Mouse left-ventricle proteins captured by His-tagged human RHOT1/RHOT2 compared with a His-GFP control

RHOT1 and RHOT2 (also called Miro1 and Miro2) are GTPases in the outer mitochondrial membrane. They link mitochondria to motor and adaptor proteins that move them along the cytoskeleton. His-tagged human RHOT1 and RHOT2 were expressed together in HEK-293 cells, captured on anti-His beads, and then incubated with protein extract from mouse left ventricle. His-tagged GFP, captured the same way, served as the control for proteins that bind nonspecifically.

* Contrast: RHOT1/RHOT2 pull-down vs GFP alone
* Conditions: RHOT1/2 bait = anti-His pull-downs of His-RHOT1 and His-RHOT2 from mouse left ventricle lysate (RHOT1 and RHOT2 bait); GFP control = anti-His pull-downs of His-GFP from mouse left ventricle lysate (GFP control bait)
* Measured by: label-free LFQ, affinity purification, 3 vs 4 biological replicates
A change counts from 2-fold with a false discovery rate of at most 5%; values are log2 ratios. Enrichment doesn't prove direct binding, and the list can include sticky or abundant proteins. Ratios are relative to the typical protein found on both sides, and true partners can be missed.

Of 313 proteins tested, 8 were enriched.

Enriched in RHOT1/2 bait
* Ldb3 LIM domain-binding protein 3 [+3.2, q=0.02]
* H1-0 Histone H1.0 [+1.9, q=0.02]
* Rpl13 Large ribosomal subunit protein eL13 [+1.7, q=0.02]
* Slc25a11 Mitochondrial 2-oxoglutarate/malate carrier protein [+1.3, q=0.02]
* Rpl14 Large ribosomal subunit protein eL14 [+1.1, q=0.05]

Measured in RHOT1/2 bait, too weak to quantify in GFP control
* Rap2c Ras-related protein Rap-2c [3/3 replicates]
* Slc39a10 Zinc transporter ZIP10 [3/3 replicates]
* Trip13 Pachytene checkpoint protein 2 homolog [3/3 replicates]

The most enriched protein is LDB3 (ZASP/Cypher), a Z-disc protein of the cardiac sarcomere. Histone H1.0 and the ribosomal proteins eL13 and eL14 are frequent nonspecific binders in pull-downs. The bait was made and captured in human HEK-293 cells, and the search used mouse sequences, so some proteins found only with the bait may have come from the human cells rather than the heart extract.